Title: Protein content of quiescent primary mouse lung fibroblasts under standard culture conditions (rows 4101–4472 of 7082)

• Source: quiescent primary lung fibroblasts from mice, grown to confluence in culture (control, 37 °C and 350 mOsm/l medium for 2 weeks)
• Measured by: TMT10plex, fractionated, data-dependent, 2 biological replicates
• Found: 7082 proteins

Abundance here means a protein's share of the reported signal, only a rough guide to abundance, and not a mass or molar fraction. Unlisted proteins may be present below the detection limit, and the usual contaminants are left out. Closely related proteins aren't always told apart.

4101. Coa3 – Cytochrome c oxidase assembly factor 3 homolog, mitochondrial [31 ppm]
4102. Acbd5 – Acyl-CoA-binding domain-containing protein 5 [31 ppm]
4103. Ccnk – Cyclin-K [31 ppm]
4104. Sap130 – Histone deacetylase complex subunit SAP130 [31 ppm]
4105. Noc4l – Nucleolar complex protein 4 homolog [31 ppm]
4106. Trappc13 – Trafficking protein particle complex subunit 13 [31 ppm]
4107. Zcchc8 – Zinc finger CCHC domain-containing protein 8 [31 ppm]
4108. Ghitm – Growth hormone-inducible transmembrane protein [31 ppm]
4109. Macrod1 – ADP-ribose glycohydrolase MACROD1 [31 ppm]
4110. Phf14 – PHD finger protein 14 [31 ppm]
4111. Vps51 – Vacuolar protein sorting-associated protein 51 homolog [31 ppm]
4112. Grb14 – Growth factor receptor-bound protein 14 [31 ppm]
4113. Dnajc24 – DnaJ homolog subfamily C member 24 [31 ppm]
4114. Cpt1c – Palmitoyl thioesterase CPT1C [31 ppm]
4115. Ggta1 – N-acetyllactosaminide alpha-1,3-galactosyltransferase [30 ppm]
4116. Steap2 – Metalloreductase STEAP2 [30 ppm]
4117. Gtpbp4 – GTP-binding protein 4 [30 ppm]
4118. Mbnl1 – Muscleblind-like protein 1 [30 ppm]
4119. Tnfrsf9 – Tumor necrosis factor receptor superfamily member 9 [30 ppm]
4120. Nelfa – Negative elongation factor A [30 ppm]
4121. Brms1l – Breast cancer metastasis-suppressor 1-like protein [30 ppm]
4122. Mif4gd – MIF4G domain-containing protein [30 ppm]
4123. Exosc3 – Exosome complex component RRP40 [30 ppm]
4124. Adgrl2 – Adhesion G protein-coupled receptor L2 [30 ppm]
4125. Naaa – N-acylethanolamine-hydrolyzing acid amidase [30 ppm]
4126. Vps16 – Vacuolar protein sorting-associated protein 16 homolog [30 ppm]
4127. Slc6a6 – Sodium- and chloride-dependent taurine transporter [30 ppm]
4128. Agpat2 – 1-acyl-sn-glycerol-3-phosphate acyltransferase beta [30 ppm]
4129. Tlcd2 – TLC domain-containing protein 2 [30 ppm]
4130. Mrpl24 – Large ribosomal subunit protein uL24m [30 ppm]
4131. Kmt2b – Histone-lysine N-methyltransferase 2B [30 ppm]
4132. Pym1 – Partner of Y14 and mago [30 ppm]
4133. Znfx1 – NFX1-type zinc finger-containing protein 1 [30 ppm]
4134. Crim1 – Cysteine-rich motor neuron 1 protein [30 ppm]
4135. Ubl5 – Ubiquitin-like protein 5 [30 ppm]
4136. Echdc3 – Enoyl-CoA hydratase domain-containing protein 3, mitochondrial [30 ppm]
4137. Tgfb1 – Transforming growth factor beta-1 proprotein [30 ppm]
4138. Dguok – Deoxyguanosine kinase, mitochondrial [30 ppm]
4139. Ankzf1 – tRNA endonuclease ANKZF1 [30 ppm]
4140. IntS13 – Integrator complex subunit 13 [30 ppm]
4141. Myd88 – Myeloid differentiation primary response protein MyD88 [30 ppm]
4142. Brd3 – Bromodomain-containing protein 3 [30 ppm]
4143. Slc12a6 – Solute carrier family 12 member 6 [30 ppm]
4144. Ppp6r1 – Serine/threonine-protein phosphatase 6 regulatory subunit 1 [30 ppm]
4145. Jak1 – Tyrosine-protein kinase JAK1 [30 ppm]
4146. Osmr – Oncostatin-M-specific receptor subunit beta [30 ppm]
4147. Asf1a – Histone chaperone ASF1A [30 ppm]
4148. Golga7 – Golgin subfamily A member 7 [30 ppm]
4149. Vamp8 – Vesicle-associated membrane protein 8 [30 ppm]
4150. Rbm45 – RNA-binding protein 45 [30 ppm]
4151. Sphk1 – Sphingosine kinase 1 [30 ppm]
4152. Dpp7 – Dipeptidyl peptidase 2 [30 ppm]
4153. Rnaset2b/Rnaset2a – Ribonuclease T2-B [30 ppm]
4154. Foxk1 – Forkhead box protein K1 [30 ppm]
4155. Mfn1 – Mitofusin-1 [30 ppm]
4156. Sbno1 – Protein strawberry notch homolog 1 [30 ppm]
4157. Prkx – cAMP-dependent protein kinase catalytic subunit PRKX [30 ppm]
4158. Dapk3 – Death-associated protein kinase 3 [30 ppm]
4159. Mau2 – MAU2 chromatid cohesion factor homolog [30 ppm]
4160. Stxbp6 – Syntaxin-binding protein 6 [30 ppm]
4161. Slc25a25 – Mitochondrial adenyl nucleotide antiporter SLC25A25 [30 ppm]
4162. Bckdk – Branched-chain alpha-ketoacid dehydrogenase kinase [30 ppm]
4163. Ddx20 – Probable ATP-dependent RNA helicase DDX20 [30 ppm]
4164. Enpp4 – Bis(5'-adenosyl)-triphosphatase enpp4 [30 ppm]
4165. Letmd1 – LETM1 domain-containing protein 1 [30 ppm]
4166. Jmy – Junction-mediating and -regulatory protein [30 ppm]
4167. Nhp2 – H/ACA ribonucleoprotein complex subunit 2 [30 ppm]
4168. Araf – Serine/threonine-protein kinase A-Raf [30 ppm]
4169. Heg1 – Protein HEG homolog 1 [30 ppm]
4170. Mpc1 – Mitochondrial pyruvate carrier 1 [29 ppm]
4171. Steap1 – STEAP1 protein [29 ppm]
4172. Gca – Grancalcin [29 ppm]
4173. Tpbg – Trophoblast glycoprotein [29 ppm]
4174. Csnk1g1 – Casein kinase I isoform gamma-1 [29 ppm]
4175. Cdc42ep4 – Cdc42 effector protein 4 [29 ppm]
4176. Diablo – Diablo IAP-binding mitochondrial protein [29 ppm]
4177. Acbd6 – Acyl-CoA-binding domain-containing protein 6 [29 ppm]
4178. Raf1 – RAF proto-oncogene serine/threonine-protein kinase [29 ppm]
4179. Ccdc88a – Girdin [29 ppm]
4180. Fzd2 – Frizzled-2 [29 ppm]
4181. Maea – E3 ubiquitin-protein transferase MAEA [29 ppm]
4182. Ctsc – Dipeptidyl peptidase 1 [29 ppm]
4183. Taf9 – Transcription initiation factor TFIID subunit 9 [29 ppm]
4184. Vps26c – Vacuolar protein sorting-associated protein 26C [29 ppm]
4185. Leng8 – Leukocyte receptor cluster member 8 homolog [29 ppm]
4186. Mef2d – Myocyte-specific enhancer factor 2D [29 ppm]
4187. Pus7 – Pseudouridylate synthase 7 homolog [29 ppm]
4188. Lemd3 – Inner nuclear membrane protein Man1 [29 ppm]
4189. Isoc2b – Isochorismatase domain-containing protein 2B [29 ppm]
4190. Rtn3 – Reticulon-3 [29 ppm]
4191. Rnf181 – E3 ubiquitin-protein ligase RNF181 [29 ppm]
4192. Sp1 – Transcription factor Sp1 [29 ppm]
4193. Cd2bp2 – CD2 antigen cytoplasmic tail-binding protein 2 [29 ppm]
4194. Mrpl9 – Large ribosomal subunit protein bL9m [29 ppm]
4195. Slc5a3 – Sodium/myo-inositol cotransporter [29 ppm]
4196. Ndufa6 – NADH dehydrogenase [ubiquinone] 1 alpha subcomplex subunit 6 [29 ppm]
4197. Rab2b – Ras-related protein Rab-2B [29 ppm]
4198. Ddhd2 – Triacylglycerol hydrolase DDHD2 [29 ppm]
4199. Abt1 – Activator of basal transcription 1 [29 ppm]
4200. Alg11 – GDP-Man:Man(3)GlcNAc(2)-PP-Dol alpha-1,2-mannosyltransferase [29 ppm]
4201. Dennd6a – Protein DENND6A [29 ppm]
4202. Csf1 – Macrophage colony-stimulating factor 1 [29 ppm]
4203. Cox15 – Heme A synthase COX15 [29 ppm]
4204. Ndufc2 – NADH dehydrogenase [ubiquinone] 1 subunit C2 [29 ppm]
4205. Rpa2 – Replication protein A 32 kDa subunit [29 ppm]
4206. Lpcat4 – Lysophospholipid acyltransferase LPCAT4 [29 ppm]
4207. Trappc4 – Trafficking protein particle complex subunit 4 [29 ppm]
4208. Ncor2 – Nuclear receptor corepressor 2 [29 ppm]
4209. Fam210a – Protein FAM210A [29 ppm]
4210. H2bu2/H2bc26/H2bc21 – H2B.U histone 2 [29 ppm]
4211. Serpinb2 – Plasminogen activator inhibitor 2, macrophage [29 ppm]
4212. Ncoa4 – Nuclear receptor coactivator 4 [29 ppm]
4213. Rab22a – Ras-related protein Rab-22A [29 ppm]
4214. Sdf2l1 – Stromal cell-derived factor 2-like protein 1 [29 ppm]
4215. Stx2 – Syntaxin-2 [29 ppm]
4216. Med24 – Mediator of RNA polymerase II transcription subunit 24 [29 ppm]
4217. Plekha5 – Pleckstrin homology domain containing, family A member 5 [29 ppm]
4218. Chuk – Inhibitor of nuclear factor kappa-B kinase subunit alpha [29 ppm]
4219. Arhgap29 – Rho GTPase-activating protein 29 [29 ppm]
4220. Tmem63b – Mechanosensitive cation channel TMEM63B [29 ppm]
4221. Hspbp1 – Hsp70-binding protein 1 [29 ppm]
4222. Ptar1 – Protein prenyltransferase alpha subunit repeat containing 1 [29 ppm]
4223. Ears2 – Nondiscriminating glutamyl-tRNA synthetase EARS2, mitochondrial [29 ppm]
4224. Sdc1 – Syndecan-1 [29 ppm]
4225. Tmco3 – Transmembrane and coiled-coil domain-containing protein 3 [29 ppm]
4226. Dyrk1a – Dual specificity tyrosine-phosphorylation-regulated kinase 1A [29 ppm]
4227. Cggbp1 – CGG triplet repeat-binding protein 1 [29 ppm]
4228. Get4 – Golgi to ER traffic protein 4 homolog [29 ppm]
4229. Zeb1 – Zinc finger E-box-binding homeobox 1 [29 ppm]
4230. Tdp2 – Tyrosyl-DNA phosphodiesterase 2 [29 ppm]
4231. Plscr1 – Phospholipid scramblase 1 [29 ppm]
4232. Abhd4 – (Lyso)-N-acylphosphatidylethanolamine lipase [29 ppm]
4233. Vrk2 – Serine/threonine-protein kinase VRK2 [29 ppm]
4234. Jam3 – Junctional adhesion molecule C [29 ppm]
4235. Epg5 – Ectopic P granules protein 5 homolog [29 ppm]
4236. Mtmr1 – Phosphatidylinositol-3-phosphate phosphatase MTMR1 [29 ppm]
4237. Cldnd1 – Claudin domain-containing protein 1 [28 ppm]
4238. Pkd2 – Polycystin-2 [28 ppm]
4239. Rint1 – RAD50-interacting protein 1 [28 ppm]
4240. Srf – Serum response factor [28 ppm]
4241. Dpp8 – Dipeptidyl peptidase 8 [28 ppm]
4242. Kdm5b – Lysine-specific demethylase 5B [28 ppm]
4243. Gsdme – Gasdermin-E [28 ppm]
4244. Plaur – Urokinase plasminogen activator surface receptor [28 ppm]
4245. Atl1 – Atlastin-1 [28 ppm]
4246. Chd3 – Chromodomain helicase DNA binding protein 3 [28 ppm]
4247. Ahi1 – Jouberin [28 ppm]
4248. Ccdc50 – Coiled-coil domain-containing protein 50 [28 ppm]
4249. Slc9a6 – Sodium/hydrogen exchanger 6 [28 ppm]
4250. Txnl4a – Thioredoxin-like protein 4A [28 ppm]
4251. Commd1 – COMM domain-containing protein 1 [28 ppm]
4252. Cnbp – CCHC-type zinc finger nucleic acid binding protein [28 ppm]
4253. Gltp – Glycolipid transfer protein [28 ppm]
4254. Ghdc – GH3 domain-containing protein [28 ppm]
4255. Scoc – Short coiled-coil protein [28 ppm]
4256. Apbb2 – Amyloid beta precursor protein binding family B member 2 [28 ppm]
4257. Psmf1 – Proteasome inhibitor PI31 subunit [28 ppm]
4258. Polr2d – DNA-directed RNA polymerase II subunit RPB4 [28 ppm]
4259. Mcrip1 – Mapk-regulated corepressor-interacting protein 1 [28 ppm]
4260. Wdr70 – WD repeat-containing protein 70 [28 ppm]
4261. Epn3 – Epsin-3 [28 ppm]
4262. Ddx51 – ATP-dependent RNA helicase DDX51 [28 ppm]
4263. Rbm12b2 – RNA-binding protein 12B-B [28 ppm]
4264. Dcun1d3 – DCN1-like protein 3 [28 ppm]
4265. Igf1 – Insulin-like growth factor 1 [28 ppm]
4266. Armcx2 – Armadillo repeat-containing X-linked protein 2 [28 ppm]
4267. Agap1 – Arf-GAP with GTPase, ANK repeat and PH domain-containing protein 1 [28 ppm]
4268. Med22 – Mediator of RNA polymerase II transcription subunit 22 [28 ppm]
4269. Rnf123 – E3 ubiquitin-protein ligase RNF123 [28 ppm]
4270. Selenoi – Ethanolaminephosphotransferase 1 [28 ppm]
4271. Pcbd2 – Pterin-4-alpha-carbinolamine dehydratase 2 [28 ppm]
4272. Smarcd3 – SWI/SNF-related matrix-associated actin-dependent regulator of chromatin subfamily D member 3 [28 ppm]
4273. Timm17b – Mitochondrial import inner membrane translocase subunit Tim17-B [28 ppm]
4274. Lratd2 – LRAT domain containing 1 [28 ppm]
4275. Pnisr – Arginine/serine-rich protein PNISR [28 ppm]
4276. Dhcr24 – Delta(24)-sterol reductase [28 ppm]
4277. Tvp23b – Golgi apparatus membrane protein TVP23 homolog B [28 ppm]
4278. Uqcrh – Cytochrome b-c1 complex subunit 6, mitochondrial [28 ppm]
4279. Ptpn2 – Tyrosine-protein phosphatase non-receptor type 2 [28 ppm]
4280. Pde5a – cGMP-specific 3',5'-cyclic phosphodiesterase [28 ppm]
4281. Pip4p1 – Type 1 phosphatidylinositol 4,5-bisphosphate 4-phosphatase [28 ppm]
4282. Gale – UDP-glucose 4-epimerase [28 ppm]
4283. Fmo5 – Flavin-containing monooxygenase 5 [28 ppm]
4284. Pgam2 – Phosphoglycerate mutase 2 [28 ppm]
4285. Elp1 – Elongator complex protein 1 [28 ppm]
4286. Tbl1xr1 – F-box-like/WD repeat-containing protein TBL1XR1 [28 ppm]
4287. Arl6 – ADP-ribosylation factor-like protein 6 [28 ppm]
4288. Med12 – Mediator of RNA polymerase II transcription subunit 12 [28 ppm]
4289. Akap13 – A-kinase anchor protein 13 [28 ppm]
4290. Pros1 – Vitamin K-dependent protein S [28 ppm]
4291. Virma – Protein virilizer homolog [28 ppm]
4292. Med1 – Mediator of RNA polymerase II transcription subunit 1 [28 ppm]
4293. Ube4a – Ubiquitin conjugation factor E4 A [28 ppm]
4294. Rfk – Riboflavin kinase [28 ppm]
4295. Tax1bp1 – Tax1-binding protein 1 homolog [28 ppm]
4296. Htatsf1 – 17S U2 SnRNP complex component HTATSF1 [27 ppm]
4297. Ppp1r14b – Protein phosphatase 1 regulatory subunit 14B [27 ppm]
4298. Pomgnt2 – Protein O-linked-mannose beta-1,4-N-acetylglucosaminyltransferase 2 [27 ppm]
4299. Rassf1 – Ras association domain-containing protein 1 [27 ppm]
4300. Rnf113a2 – Ring finger protein 113A2 [27 ppm]
4301. Inpp5f – Phosphatidylinositide phosphatase SAC2 [27 ppm]
4302. Emc10 – ER membrane protein complex subunit 10 [27 ppm]
4303. Foxk2 – Forkhead box protein K2 [27 ppm]
4304. Stag1 – Cohesin subunit SA-1 [27 ppm]
4305. Oxr1 – Oxidation resistance protein 1 [27 ppm]
4306. Suco – SUN domain-containing ossification factor [27 ppm]
4307. Fbxl20 – F-box/LRR-repeat protein 20 [27 ppm]
4308. Srp14 – Signal recognition particle 14 kDa protein [27 ppm]
4309. Nudt12 – NAD-capped RNA hydrolase NUDT12 [27 ppm]
4310. Slc39a6 – Zinc transporter ZIP6 [27 ppm]
4311. Agpat1 – 1-acyl-sn-glycerol-3-phosphate acyltransferase alpha [27 ppm]
4312. Kctd9 – BTB/POZ domain-containing protein KCTD9 [27 ppm]
4313. Cetn2 – Centrin-2 [27 ppm]
4314. Cul7 – Cullin-7 [27 ppm]
4315. Ppp2r2d – Serine/threonine-protein phosphatase 2A 55 kDa regulatory subunit B delta isoform [27 ppm]
4316. Lamtor3 – Ragulator complex protein LAMTOR3 [27 ppm]
4317. Snrpc – U1 small nuclear ribonucleoprotein C [27 ppm]
4318. Gpat4 – Glycerol-3-phosphate acyltransferase 4 [27 ppm]
4319. Kpna6 – Importin subunit alpha-7 [27 ppm]
4320. Abhd10 – Palmitoyl-protein thioesterase ABHD10, mitochondrial [27 ppm]
4321. Thada – tRNA (32-2'-O)-methyltransferase regulator THADA [27 ppm]
4322. Traf7 – E3 ubiquitin-protein ligase TRAF7 [27 ppm]
4323. Homer3 – Homer protein homolog 3 [27 ppm]
4324. As3mt – Arsenite methyltransferase [27 ppm]
4325. Tceal3 – Transcription elongation factor A protein-like 3 [27 ppm]
4326. Zfyve21 – Zinc finger FYVE domain-containing protein 21 [27 ppm]
4327. Tmem120a – Transmembrane protein 120A [27 ppm]
4328. Mrpl22 – Large ribosomal subunit protein uL22m [27 ppm]
4329. Abcd1 – ATP-binding cassette sub-family D member 1 [27 ppm]
4330. Rabif – Guanine nucleotide exchange factor MSS4 [27 ppm]
4331. Hmga2 – High mobility group protein HMGI-C [27 ppm]
4332. Irf3 – Interferon regulatory factor 3 [27 ppm]
4333. Usp48 – Ubiquitin carboxyl-terminal hydrolase 48 [27 ppm]
4334. Fggy – FGGY carbohydrate kinase domain-containing protein [27 ppm]
4335. Mxra7 – Matrix-remodeling-associated protein 7 [27 ppm]
4336. Terf2ip – Telomeric repeat-binding factor 2-interacting protein 1 [27 ppm]
4337. Timm8a1 – Mitochondrial import inner membrane translocase subunit Tim8 A [27 ppm]
4338. Pes1 – Pescadillo homolog [27 ppm]
4339. Mettl26 – Methyltransferase-like 26 [27 ppm]
4340. Snx27 – Sorting nexin-27 [26 ppm]
4341. Trmt6 – tRNA (adenine(58)-N(1))-methyltransferase non-catalytic subunit TRM6 [26 ppm]
4342. Rabggtb – Geranylgeranyl transferase type-2 subunit beta [26 ppm]
4343. Maco1 – Macoilin [26 ppm]
4344. Atg4b – Cysteine protease ATG4B [26 ppm]
4345. Rab13 – Ras-related protein Rab-13 [26 ppm]
4346. Procr – Endothelial protein C receptor [26 ppm]
4347. Tdrp – Testis development-related protein [26 ppm]
4348. Slc29a1 – Equilibrative nucleoside transporter 1 [26 ppm]
4349. Mttp – Microsomal triglyceride transfer protein large subunit [26 ppm]
4350. Hax1 – HCLS1-associated protein X-1 [26 ppm]
4351. Atxn1 – Ataxin-1 [26 ppm]
4352. Spin1 – Spindlin-1 [26 ppm]
4353. Pggt1b – Geranylgeranyl transferase type-1 subunit beta [26 ppm]
4354. Ccdc146 – Coiled-coil domain-containing protein 146 [26 ppm]
4355. Dgke – Diacylglycerol kinase epsilon [26 ppm]
4356. Pex1 – Peroxisomal ATPase PEX1 [26 ppm]
4357. Arhgef28 – Rho guanine nucleotide exchange factor 28 [26 ppm]
4358. Sidt2 – SID1 transmembrane family, member 2 [26 ppm]
4359. Slc30a5 – Proton-coupled zinc antiporter SLC30A5 [26 ppm]
4360. Rprd1a – Regulation of nuclear pre-mRNA domain-containing protein 1A [26 ppm]
4361. Nsdhl – Sterol-4-alpha-carboxylate 3-dehydrogenase, decarboxylating [26 ppm]
4362. Aamp – Angio-associated migratory cell protein [26 ppm]
4363. Q8BN57 – Protein C3orf33 homolog [26 ppm]
4364. Bpgm – Bisphosphoglycerate mutase [26 ppm]
4365. Cnot4 – CCR4-NOT transcription complex subunit 4 [26 ppm]
4366. Tyms – Thymidylate synthase [26 ppm]
4367. Mavs – Mitochondrial antiviral-signaling protein [26 ppm]
4368. Atp2c1 – Calcium-transporting ATPase type 2C member 1 [26 ppm]
4369. Vma12 – Vacuolar ATPase assembly protein VMA12 [26 ppm]
4370. Ccdc102a – Coiled-coil domain-containing protein 102A [26 ppm]
4371. Isg15 – Ubiquitin-like protein ISG15 [26 ppm]
4372. Dpp4 – Dipeptidyl peptidase 4 [26 ppm]
4373. Large1 – Xylosyl- and glucuronyltransferase LARGE1 [26 ppm]
4374. Tmem222 – Transmembrane protein 222 [26 ppm]
4375. Fchsd2 – F-BAR and double SH3 domains protein 2 [26 ppm]
4376. Rgs19 – Regulator of G-protein signaling 19 [26 ppm]
4377. Isca1 – Iron-sulfur cluster assembly 1 homolog, mitochondrial [26 ppm]
4378. Plscr3 – Phospholipid scramblase 3 [26 ppm]
4379. Tmcc1 – Transmembrane and coiled-coil domains protein 1 [26 ppm]
4380. Pmm1 – Phosphomannomutase 1 [26 ppm]
4381. Spats2l – SPATS2-like protein [26 ppm]
4382. Bicd1 – Protein bicaudal D homolog 1 [26 ppm]
4383. Fbxo7 – F-box only protein 7 [26 ppm]
4384. Sufu – Suppressor of fused homolog [26 ppm]
4385. Ubap2 – Ubiquitin-associated protein 2 [26 ppm]
4386. Nubp1 – Cytosolic Fe-S cluster assembly factor NUBP1 [26 ppm]
4387. Sco1 – Protein SCO1 homolog, mitochondrial [26 ppm]
4388. Vezf1 – Vascular endothelial zinc finger 1 [26 ppm]
4389. Opa3 – Optic atrophy 3 protein homolog [26 ppm]
4390. Mtcl2 – Microtubule cross-linking factor 2 [26 ppm]
4391. Sap30bp – SAP30-binding protein [26 ppm]
4392. Trappc5 – Trafficking protein particle complex subunit 5 [26 ppm]
4393. Apobec3 – DNA dC->dU-editing enzyme APOBEC-3 [26 ppm]
4394. Gosr1 – Golgi SNAP receptor complex member 1 [26 ppm]
4395. Optn – Optineurin [26 ppm]
4396. Fhit – Bis(5'-adenosyl)-triphosphatase [26 ppm]
4397. Mtmr9 – Myotubularin-related protein 9 [26 ppm]
4398. Wdtc1 – WD and tetratricopeptide repeats protein 1 [25 ppm]
4399. Cyb5b – Cytochrome b5 type B [25 ppm]
4400. Gsk3a – Glycogen synthase kinase-3 alpha [25 ppm]
4401. Ago1 – Protein argonaute-1 [25 ppm]
4402. Phka2 – Phosphorylase b kinase regulatory subunit alpha, liver isoform [25 ppm]
4403. Man2b2 – Epididymis-specific alpha-mannosidase [25 ppm]
4404. Ppl – Periplakin [25 ppm]
4405. Spon2 – Spondin-2 [25 ppm]
4406. Gphn – Gephyrin [25 ppm]
4407. Iglon5 – IgLON family member 5 [25 ppm]
4408. Dynlt3 – Dynein light chain Tctex-type 3 [25 ppm]
4409. Neo1 – Neogenin [25 ppm]
4410. Rbm5 – RNA-binding protein 5 [25 ppm]
4411. Mrps26 – Small ribosomal subunit protein mS26 [25 ppm]
4412. Glrx5 – Glutaredoxin-related protein 5, mitochondrial [25 ppm]
4413. Phlda3 – Pleckstrin homology-like domain family A member 3 [25 ppm]
4414. Frmd6 – FERM domain-containing protein 6 [25 ppm]
4415. Ecsit – Evolutionarily conserved signaling intermediate in Toll pathway, mitochondrial [25 ppm]
4416. Q3TQI7 – Splicing factor C9orf78 homolog [25 ppm]
4417. Slc25a51 – Mitochondrial nicotinamide adenine dinucleotide transporter SLC25A51 [25 ppm]
4418. Mycbp2 – E3 ubiquitin-protein ligase MYCBP2 [25 ppm]
4419. Enpp5 – Ectonucleotide pyrophosphatase/phosphodiesterase family member 5 [25 ppm]
4420. Atp2b4 – Plasma membrane calcium-transporting ATPase 4 [25 ppm]
4421. Cd63 – CD63 antigen [25 ppm]
4422. Yipf4 – Protein YIPF4 [25 ppm]
4423. Nrf1 – Nuclear respiratory factor 1 [25 ppm]
4424. Nars2 – Asparaginyl-tRNA synthetase [25 ppm]
4425. Ndufa8 – NADH dehydrogenase [ubiquinone] 1 alpha subcomplex subunit 8 [25 ppm]
4426. Ubl7 – Ubiquitin-like protein 7 [25 ppm]
4427. Arxes2/Arxes1 – Adipocyte-related X-chromosome expressed sequence 2 [25 ppm]
4428. Rpl36 – Large ribosomal subunit protein eL36 [25 ppm]
4429. Med30 – Mediator of RNA polymerase II transcription subunit 30 [25 ppm]
4430. Tars2 – Threonine--tRNA ligase, mitochondrial [25 ppm]
4431. Usp54 – Ubiquitin carboxyl-terminal hydrolase 54 [25 ppm]
4432. Abcb6 – ATP-binding cassette sub-family B member 6 [25 ppm]
4433. Bola3 – BolA-like protein 3 [25 ppm]
4434. Cd55/Cd55b – Complement decay-accelerating factor, GPI-anchored [25 ppm]
4435. Paox – Peroxisomal N(1)-acetyl-spermine/spermidine oxidase [25 ppm]
4436. Ebna1bp2 – Probable rRNA-processing protein EBP2 [25 ppm]
4437. Elp4 – Elongator complex protein 4 [25 ppm]
4438. Ipo13 – Importin-13 [25 ppm]
4439. Scamp3 – Secretory carrier-associated membrane protein 3 [25 ppm]
4440. Kif15 – Kinesin-like protein KIF15 [25 ppm]
4441. Mtif2 – Translation initiation factor IF-2, mitochondrial [25 ppm]
4442. Pmvk – Phosphomevalonate kinase [25 ppm]
4443. Dapk2 – Death-associated protein kinase 2 [25 ppm]
4444. Septin4 – Septin-4 [25 ppm]
4445. Pnp2 – Purine nucleoside phosphorylase [25 ppm]
4446. Rab8b – Ras-related protein Rab-8B [25 ppm]
4447. Exosc9 – Exosome complex component RRP45 [25 ppm]
4448. Ralbp1 – RalA-binding protein 1 [25 ppm]
4449. Bcl2l13 – Bcl-2-like protein 13 [25 ppm]
4450. Fut8 – Alpha-(1,6)-fucosyltransferase [25 ppm]
4451. Mien1 – Migration and invasion enhancer 1 [25 ppm]
4452. Ggt7 – Glutathione hydrolase 7 [25 ppm]
4453. Brix1 – Ribosome biogenesis protein BRX1 homolog [25 ppm]
4454. Stxbp5 – Syntaxin-binding protein 5 [25 ppm]
4455. Desi1 – Desumoylating isopeptidase 1 [25 ppm]
4456. Cth – Cystathionine gamma-lyase [25 ppm]
4457. Tor4a – Torsin-4A [25 ppm]
4458. Nf2 – Merlin [25 ppm]
4459. Gan – Gigaxonin [25 ppm]
4460. Rpl36a – Large ribosomal subunit protein eL42 [25 ppm]
4461. Abcb1b – ATP-dependent translocase ABCB1 [25 ppm]
4462. Slc16a1 – Monocarboxylate transporter 1 [25 ppm]
4463. Prkd2 – Serine/threonine-protein kinase D2 [24 ppm]
4464. Jam2 – Junctional adhesion molecule B [24 ppm]
4465. Slco2a1 – Solute carrier organic anion transporter family member 2A1 [24 ppm]
4466. Tmem167a – Protein kish-A [24 ppm]
4467. Itpk1 – Inositol-tetrakisphosphate 1-kinase [24 ppm]
4468. Tbc1d22a – TBC1 domain family member 22A [24 ppm]
4469. Mcm7 – DNA replication licensing factor MCM7 [24 ppm]
4470. 2410004B18Rik – UPF0690 protein C1orf52 homolog [24 ppm]
4471. Pdcd2 – Programmed cell death protein 2 [24 ppm]
4472. Foxo3 – Forkhead box protein O3 [24 ppm]